nuoM (NADH-quinone oxidoreductase subunit M), Mycobacterium tuberculosis

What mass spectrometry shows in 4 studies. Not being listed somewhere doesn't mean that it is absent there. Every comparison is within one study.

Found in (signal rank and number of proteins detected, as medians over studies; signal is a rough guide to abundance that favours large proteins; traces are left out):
• cultured cells | #1200 of 2100 (3 studies, 860 to 1200)

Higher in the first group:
• corramycin (0.125x MIC, 5 d) vs DMSO, in Mycobacterium tuberculosis H37Ra cells grown in 7H9 medium with OADC: 1.8x (n=4)

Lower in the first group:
• acid stress pH 4.5 vs pH 6.5, in cell lysate of Mycobacterium tuberculosis clinical isolate S169 cultures: 1.5x (n=3)